# PA14_34070 (Type VI secretion system contractile sheath small subunit) in Pseudomonas aeruginosa

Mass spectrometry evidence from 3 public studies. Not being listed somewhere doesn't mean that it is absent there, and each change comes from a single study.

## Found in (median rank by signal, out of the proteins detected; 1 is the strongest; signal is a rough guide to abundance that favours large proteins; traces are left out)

pellicle biofilm; #430 of 1800 (1 study)

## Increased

SsoPox W263I lactonase vs inactive SsoPox 5A8 [Pseudomonas aeruginosa PA14 cultures]: 65-fold (n=4)
nutrient-replete growth vs 48 h nitrogen starvation [Pseudomonas aeruginosa UCBPP-PA14 cells in MOPS minimal medium]: 3.6-fold (n=4)